## PF3D7_1124200 – Thioredoxin-like protein, putative in Plasmodium falciparum

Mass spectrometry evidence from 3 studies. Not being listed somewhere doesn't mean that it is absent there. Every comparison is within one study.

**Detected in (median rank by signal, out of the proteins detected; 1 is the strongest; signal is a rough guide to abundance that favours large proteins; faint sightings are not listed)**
* stage V gametocytes — #560 of 2300 (1 study)
* gametocytes — #1500 of 2400 (1 study)
* cultured cells — #2300 of 4100 (1 study)

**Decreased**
* Plasmodium falciparum parasites in cultured human red blood cells, whole cell lysate | GID2 knockout vs wild type | 2x (n=5)
* Plasmodium falciparum IGP2 gametocytes in cultured human red blood cells | DPL deletion vs wild type, day 6 | 1.7x (n=4)
* Plasmodium falciparum IGP2 gametocytes in cultured human red blood cells | DPL deletion vs wild type, day 9 | 1.9x (n=4)
* Plasmodium falciparum IGP2 gametocytes in cultured human red blood cells | DPL deletion vs wild type, day 12 | 4.7x (n=4)